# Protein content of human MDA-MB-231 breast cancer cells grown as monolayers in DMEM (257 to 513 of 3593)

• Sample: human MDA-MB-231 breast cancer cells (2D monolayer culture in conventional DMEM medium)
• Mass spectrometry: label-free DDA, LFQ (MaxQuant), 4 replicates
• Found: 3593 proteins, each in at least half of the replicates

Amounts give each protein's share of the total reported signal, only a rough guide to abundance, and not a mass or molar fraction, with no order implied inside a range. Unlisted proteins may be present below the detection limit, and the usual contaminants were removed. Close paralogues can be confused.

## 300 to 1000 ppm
• ACAT1 (Acetyl-CoA acetyltransferase, mitochondrial) [P24752]
• ACP1 (Low molecular weight phosphotyrosine protein phosphatase) [P24666]
• ACSL4 (Long-chain-fatty-acid--CoA ligase 4) [O60488]
• ACTR1A (Alpha-centractin) [P61163]
• AHCY (Adenosylhomocysteinase) [P23526]
• AHSA1 (Activator of 90 kDa heat shock protein ATPase homolog 1) [O95433]
• AIP (AH receptor-interacting protein) [O00170]
• AK1 (Adenylate kinase isoenzyme 1) [P00568]
• AKR1A1 (Aldo-keto reductase family 1 member A1) [P14550]
• AKR1C3 (Aldo-keto reductase family 1 member C3) [P42330]
• ALYREF (THO complex subunit 4) [Q86V81]
• ANP32A (Acidic leucine-rich nuclear phosphoprotein 32 family member A) [P39687]
• ANP32E (Acidic leucine-rich nuclear phosphoprotein 32 family member E) [Q9BTT0]
• AP2B1 (AP-2 complex subunit beta) [P63010]
• APMAP (Adipocyte plasma membrane-associated protein) [Q9HDC9]
• ARF4 (ADP-ribosylation factor 4) [P18085]
• ARHGDIB (Rho GDP-dissociation inhibitor 2) [P52566]
• ARPC3 (Actin-related protein 2/3 complex subunit 3) [O15145]
• Arpc4 (Actin-related protein 2/3 complex subunit 4) [P59999]
• ARPC5 (Actin-related protein 2/3 complex subunit 5) [O15511]
• ATIC (Bifunctional purine biosynthesis protein ATIC) [P31939]
• ATL3 (Atlastin-3) [Q6DD88]
• ATOX1 (Copper transport protein ATOX1) [O00244]
• ATP1A1 (Sodium/potassium-transporting ATPase subunit alpha-1) [P05023]
• ATP2A2 (Sarcoplasmic/endoplasmic reticulum calcium ATPase 2) [P16615]
• ATP5MF (ATP synthase F(0) complex subunit f, mitochondrial) [P56134]
• BANF1 (Barrier-to-autointegration factor) [O75531]
• BSG (Basigin) [P35613]
• CACYBP (Calcyclin-binding protein) [Q9HB71]
• CAND1 (Cullin-associated NEDD8-dissociated protein 1) [Q86VP6]
• CAPZA1 (F-actin-capping protein subunit alpha-1) [P52907]
• CAPZA2 (F-actin-capping protein subunit alpha-2) [P47755]
• CAPZB (F-actin-capping protein subunit beta) [P47756]
• CAST (Calpastatin) [P20810]
• CAVIN1 (Caveolae-associated protein 1) [Q6NZI2]
• CBR1 (Carbonyl reductase [NADPH] 1) [P16152]
• CCT3 (T-complex protein 1 subunit gamma) [P49368]
• CCT6A (T-complex protein 1 subunit zeta) [P40227]
• CCT7 (T-complex protein 1 subunit eta) [Q99832]
• CD44 (CD44 antigen) [P16070]
• CD59 (CD59 glycoprotein) [P13987]
• CD63 (CD63 antigen) [P08962]
• CD9 (CD9 antigen) [P21926]
• CDC37 (Hsp90 co-chaperone Cdc37) [Q16543]
• CHMP4B (Charged multivesicular body protein 4b) [Q9H444]
• CKAP4 (Cytoskeleton-associated protein 4) [Q07065]
• CLIC4 (Chloride intracellular channel protein 4) [Q9Y696]
• CNN2 (Calponin-2) [Q99439]
• COPA (Coatomer subunit alpha) [P53621]
• COPB2 (Coatomer subunit beta') [P35606]
• Cops5 (COP9 signalosome complex subunit 5) [O35864]
• COTL1 (Coactosin-like protein) [Q14019]
• CPNE1 (Copine-1) [Q99829]
• CS (Citrate synthase, mitochondrial) [O75390]
• CYB5R3 (NADH-cytochrome b5 reductase 3) [P00387]
• DDX3X/DDX3Y (ATP-dependent RNA helicase DDX3X) [O00571]
• DDX5 (Probable ATP-dependent RNA helicase DDX5) [P17844]
• DHX15 (ATP-dependent RNA helicase DHX15) [O43143]
• DHX9 (ATP-dependent RNA helicase A) [Q08211]
• DLD (Dihydrolipoyl dehydrogenase, mitochondrial) [P09622]
• DYNC1H1 (Cytoplasmic dynein 1 heavy chain 1) [Q14204]
• DYNLL1 (Dynein light chain 1, cytoplasmic) [P63167]
• ECHS1 (Enoyl-CoA hydratase, mitochondrial) [P30084]
• EIF2S1 (Eukaryotic translation initiation factor 2 subunit 1) [P05198]
• Eif4h (Eukaryotic translation initiation factor 4H) [Q9WUK2]
• erh (Enhancer of rudimentary homolog) [Q98874]
• ERO1A (ERO1-like protein alpha) [Q96HE7]
• ERP29 (Endoplasmic reticulum resident protein 29) [P30040]
• ESYT1 (Extended synaptotagmin-1) [Q9BSJ8]
• FABP5 (Fatty acid-binding protein 5) [Q01469]
• FH (Fumarate hydratase, mitochondrial) [P07954]
• FKBP9 (Peptidyl-prolyl cis-trans isomerase FKBP9) [O95302]
• FLII (Protein flightless-1 homolog) [Q13045]
• FTH1 (Ferritin heavy chain) [P02794]
• FUS (RNA-binding protein FUS) [P35637]
• G3BP1 (Ras GTPase-activating protein-binding protein 1) [Q13283]
• GARS1 (Glycine--tRNA ligase) [P41250]
• GART (Trifunctional purine biosynthetic protein adenosine-3) [P22102]
• GDI1 (Rab GDP dissociation inhibitor alpha) [P60028]
• GIGYF2 (GRB10-interacting GYF protein 2) [Q6Y7W6]
• GLUD1/GLUD2 (Glutamate dehydrogenase 1, mitochondrial) [P00367]
• GNAI2 (Guanine nucleotide-binding protein G(i) subunit alpha-2) [P04899]
• GNB1 (Guanine nucleotide-binding protein G(I)/G(S)/G(T) subunit beta-1) [P62873]
• Gnb2 (Guanine nucleotide-binding protein G(I)/G(S)/G(T) subunit beta-2) [P62880]
• GOT1 (Aspartate aminotransferase, cytoplasmic) [A5A6K8]
• GPAA1 (GPI-anchor transamidase component GPAA1) [O43292]
• GSPT1 (Eukaryotic peptide chain release factor GTP-binding subunit ERF3A) [P15170]
• GSTO1 (Glutathione S-transferase omega-1) [P78417]
• H2AZ2/H2AZ1 (Histone H2A.V) [Q71UI9]
• HACD3 (Very-long-chain (3R)-3-hydroxyacyl-CoA dehydratase 3) [Q9P035]
• HDGF (Hepatoma-derived growth factor) [P51858]
• HINT1 (Adenosine 5'-monophosphoramidase HINT1) [P49773]
• HMGA1 (High mobility group protein HMG-I/HMG-Y) [P17096]
• HNRNPA0 (Heterogeneous nuclear ribonucleoprotein A0) [Q13151]
• HNRNPA3 (Heterogeneous nuclear ribonucleoprotein A3) [P51991]
• HNRNPDL (Heterogeneous nuclear ribonucleoprotein D-like) [O14979]
• HNRNPH2 (Heterogeneous nuclear ribonucleoprotein H2) [P55795]
• HNRNPL (Heterogeneous nuclear ribonucleoprotein L) [P14866]
• HNRNPR (Heterogeneous nuclear ribonucleoprotein R) [O43390]
• HNRNPUL2 (Heterogeneous nuclear ribonucleoprotein U-like protein 2) [Q1KMD3]
• HSPE1 (10 kDa heat shock protein, mitochondrial) [P61604]
• HYOU1 (Hypoxia up-regulated protein 1) [Q9Y4L1]
• IDH1 (Isocitrate dehydrogenase [NADP] cytoplasmic) [O75874]
• IDI1 (Isopentenyl-diphosphate Delta-isomerase 1) [Q13907]
• IFIT3 (Interferon-induced protein with tetratricopeptide repeats 3) [O14879]
• ILF2 (Interleukin enhancer-binding factor 2) [Q12905]
• ILF3 (Interleukin enhancer-binding factor 3) [Q12906]
• IMPDH2 (Inosine-5'-monophosphate dehydrogenase 2) [P12268]
• IMUP (Immortalization up-regulated protein) [Q9GZP8]
• IPO5 (Importin-5) [O00410]
• IPO7 (Importin-7) [O95373]
• ISG15 (Ubiquitin-like protein ISG15) [P05161]
• ITGA2 (Integrin alpha-2) [P17301]
• JPT1 (Jupiter microtubule associated homolog 1) [Q9UK76]
• KHDRBS1 (KH domain-containing, RNA-binding, signal transduction-associated protein 1) [Q07666]
• LAMP2 (Lysosome-associated membrane glycoprotein 2) [P13473]
• LGALS3 (Galectin-3) [P17931]
• LRRC59 (Leucine-rich repeat-containing protein 59) [Q96AG4]
• MAP1B (Microtubule-associated protein 1B) [P46821]
• MAP4 (Microtubule-associated protein 4) [P27816]
• MAPRE1 (Microtubule-associated protein RP/EB family member 1) [Q15691]
• MARCKS (Myristoylated alanine-rich C-kinase substrate) [P29966]
• MCTS1/MCTS2 (Malignant T-cell-amplified sequence 1) [Q9ULC4]
• MDH1 (Malate dehydrogenase, cytoplasmic) [P40925]
• MON2 (Protein MON2 homolog) [Q7Z3U7]
• MT2A/MT1M/MT1X/… (Metallothionein-2) [P02795]
• MVP (Major vault protein) [Q14764]
• MYOF (Myoferlin) [Q9NZM1]
• NACA (Nascent polypeptide-associated complex subunit alpha, muscle-specific form) [E9PAV3]
• NAP1L4 (Nucleosome assembly protein 1-like 4) [Q99733]
• NME1 (Nucleoside diphosphate kinase A) [P15531]
• NONO (Non-POU domain-containing octamer-binding protein) [Q15233]
• NPLOC4 (Nuclear protein localization protein 4 homolog) [Q8TAT6]
• NSDHL (Sterol-4-alpha-carboxylate 3-dehydrogenase, decarboxylating) [Q15738]
• NT5E (5'-nucleotidase) [P21589]
• OAT (Ornithine aminotransferase, mitochondrial) [P04181]
• OLA1 (Obg-like ATPase 1) [Q9NTK5]
• PAICS (Bifunctional phosphoribosylaminoimidazole carboxylase/phosphoribosylaminoimidazole succinocarboxamide synthetase) [P22234]
• PCMT1 (Protein-L-isoaspartate(D-aspartate) O-methyltransferase) [P22061]
• PDCD6IP (Programmed cell death 6-interacting protein) [Q8WUM4]
• PDIA4 (Protein disulfide-isomerase A4) [P13667]
• PDIA6 (Protein disulfide-isomerase A6) [Q15084]
• PDLIM1 (PDZ and LIM domain protein 1) [O00151]
• PFKP (ATP-dependent 6-phosphofructokinase, platelet type) [Q01813]
• PGM1 (Phosphoglucomutase-1) [P36871]
• PHB1 (Prohibitin 1) [P35232]
• PLIN3 (Perilipin-3) [O60664]
• POLR2A (DNA-directed RNA polymerase II subunit RPB1) [P24928]
• POLR2G (DNA-directed RNA polymerase II subunit RPB7) [P62487]
• PPA1 (Inorganic pyrophosphatase) [Q15181]
• PPIB (Peptidyl-prolyl cis-trans isomerase B) [P23284]
• PSMA2 (Proteasome subunit alpha type-2) [P25787]
• PSMA4 (Proteasome subunit alpha type-4) [P25789]
• PSMA5 (Proteasome subunit alpha type-5) [P28066]
• PSMA6 (Proteasome subunit alpha type-6) [P60900]
• PSMB3 (Proteasome subunit beta type-3) [P49720]
• PSMB4 (Proteasome subunit beta type-4) [P28070]
• PSMC3 (26S proteasome regulatory subunit 6A) [P17980]
• PSMC6 (26S proteasome regulatory subunit 10B) [P62333]
• PSMD13 (26S proteasome non-ATPase regulatory subunit 13) [Q9UNM6]
• PSMD2 (26S proteasome non-ATPase regulatory subunit 2) [Q13200]
• PSME1 (Proteasome activator complex subunit 1) [Q06323]
• PSME2 (Proteasome activator complex subunit 2) [Q9UL46]
• PTGES3 (Prostaglandin E synthase 3) [G1TGF1]
• RAB5C (Ras-related protein Rab-5C) [P51148]
• RANBP1 (Ran-specific GTPase-activating protein) [P43487]
• RBBP7 (Histone-binding protein RBBP7) [Q16576]
• RBM3 (RNA-binding protein 3) [P98179]
• RBMX (RNA-binding motif protein, X chromosome) [A5A6M3]
• RECQL (ATP-dependent DNA helicase Q1) [P46063]
• Rhoa (Transforming protein RhoA) [Q9QUI0]
• Rhoc (Rho-related GTP-binding protein RhoC) [Q62159]
• RNF213 (E3 ubiquitin-protein ligase RNF213) [Q63HN8]
• RNPEP (Aminopeptidase B) [Q9H4A4]
• RPL12 (Large ribosomal subunit protein uL11) [P30050]
• RPL13 (Large ribosomal subunit protein eL13) [P26373]
• RPL13A/RPL13AP3 (Large ribosomal subunit protein uL13) [P40429]
• RPL14 (Large ribosomal subunit protein eL14) [P50914]
• RPL15 (Large ribosomal subunit protein eL15) [P61313]
• RPL17 (Large ribosomal subunit protein uL22) [P18621]
• RPL18 (Large ribosomal subunit protein eL18) [Q07020]
• RPL18A (Large ribosomal subunit protein eL20) [Q02543]
• RPL19 (Large ribosomal subunit protein eL19) [P84098]
• RPL21 (Large ribosomal subunit protein eL21) [P46778]
• RPL23A (Large ribosomal subunit protein uL23) [P62750]
• RPL24 (Large ribosomal subunit protein eL24) [P83731]
• RPL26 (Large ribosomal subunit protein uL24) [P61256]
• RPL27 (Large ribosomal subunit protein eL27) [P61353]
• RPL27A (Large ribosomal subunit protein uL15) [P46776]
• RPL31 (Large ribosomal subunit protein eL31) [P62899]
• RPL5 (Large ribosomal subunit protein uL18) [P46777]
• RPL7A (Large ribosomal subunit protein eL8) [P62424]
• RPL9 (Large ribosomal subunit protein uL6) [P32969]
• RPLP1 (Large ribosomal subunit protein P1) [P05386]
• RPN1 (Dolichyl-diphosphooligosaccharide--protein glycosyltransferase subunit 1) [P04843]
• RPN2 (Dolichyl-diphosphooligosaccharide--protein glycosyltransferase subunit 2) [P04844]
• RPS10 (Small ribosomal subunit protein eS10) [P46783]
• RPS11 (Small ribosomal subunit protein uS17) [P61270]
• RPS12 (Small ribosomal subunit protein eS12) [P25398]
• RPS15 (Small ribosomal subunit protein uS19) [P62844]
• RPS18 (Small ribosomal subunit protein uS13) [P62269]
• RPS19 (Small ribosomal subunit protein eS19) [P39019]
• RPS20 (Small ribosomal subunit protein uS10) [P60866]
• RPS21 (Small ribosomal subunit protein eS21) [P63220]
• RPS23 (Small ribosomal subunit protein uS12) [P62266]
• RPS24 (Small ribosomal subunit protein eS24) [P62847]
• RPS25 (Small ribosomal subunit protein eS25) [P62851]
• RPS27 (Small ribosomal subunit protein eS27) [P42677]
• RPS27L (Ribosomal protein eS27-like) [Q71UM5]
• RPS6 (Small ribosomal subunit protein eS6) [P62753]
• RPS8 (Small ribosomal subunit protein eS8) [P62241]
• RPS9 (Small ribosomal subunit protein uS4) [P46781]
• S100A13 (Protein S100-A13) [Q99584]
• SAFB (Scaffold attachment factor B1) [Q15424]
• SAR1A (Small COPII coat GTPase SAR1A) [Q9NR31]
• SARS1 (Serine--tRNA ligase, cytoplasmic) [P49591]
• SCP2 (Sterol carrier protein 2) [P22307]
• SCRN1 (Secernin-1) [Q12765]
• SDHA (Succinate dehydrogenase [ubiquinone] flavoprotein subunit, mitochondrial) [P31040]
• SEPTIN2 (Septin-2) [Q15019]
• SEPTIN7 (Septin-7) [Q16181]
• SERPINB6 (Serpin B6) [P35237]
• SERPINH1 (Serpin H1) [P50454]
• SFPQ (Splicing factor, proline- and glutamine-rich) [P23246]
• SH3BGRL (Adapter SH3BGRL) [O75368]
• SMC4 (Structural maintenance of chromosomes protein 4) [Q9NTJ3]
• SMS (Spermine synthase) [P52788]
• SND1 (Staphylococcal nuclease domain-containing protein 1) [Q7KZF4]
• SNRPD1 (Small nuclear ribonucleoprotein Sm D1) [P62314]
• SNRPD2 (Small nuclear ribonucleoprotein Sm D2) [P62316]
• SNRPD3 (Small nuclear ribonucleoprotein Sm D3) [P62318]
• SPTAN1 (Spectrin alpha chain, non-erythrocytic 1) [Q13813]
• SRP14 (Signal recognition particle 14 kDa protein) [P37108]
• SRSF3 (Serine/arginine-rich splicing factor 3) [P84103]
• SSR1 (Translocon-associated protein subunit alpha) [P43307]
• SSR4 (Translocon-associated protein subunit delta) [P51571]
• SUB1 (Activated RNA polymerase II transcriptional coactivator p15) [P53999]
• SUGT1 (Protein SGT1 homolog) [Q9Y2Z0]
• SURF4 (Surfeit locus protein 4) [O15260]
• SYNCRIP (Heterogeneous nuclear ribonucleoprotein Q) [O60506]
• TALDO1 (Transaldolase) [P37837]
• TBC1D15 (TBC1 domain family member 15) [Q8TC07]
• TCP1 (T-complex protein 1 subunit alpha) [P17987]
• TMED2 (Transmembrane emp24 domain-containing protein 2) [Q15363]
• TNPO1 (Transportin-1) [Q92973]
• TOMM34 (Mitochondrial import receptor subunit TOM34) [Q15785]
• TPM3 (Tropomyosin alpha-3 chain) [P06753]
• TPT1 (Translationally-controlled tumor protein) [A5A6K2]
• Tubb3 (Tubulin beta-3 chain) [Q9ERD7]
• UQCRB (Cytochrome b-c1 complex subunit 7) [P14927]
• VAT1 (Synaptic vesicle membrane protein VAT-1 homolog) [Q99536]
• VDAC2 (Non-selective voltage-gated ion channel VDAC2) [P45880]
• VDAC3 (Non-selective voltage-gated ion channel VDAC3) [Q9Y277]
• XPO1 (Exportin-1) [O14980]
• XRCC6 (X-ray repair cross-complementing protein 6) [P12956]
• YBX1 (Y-box-binding protein 1) [P67809]
• YWHAH (14-3-3 protein eta) [Q04917]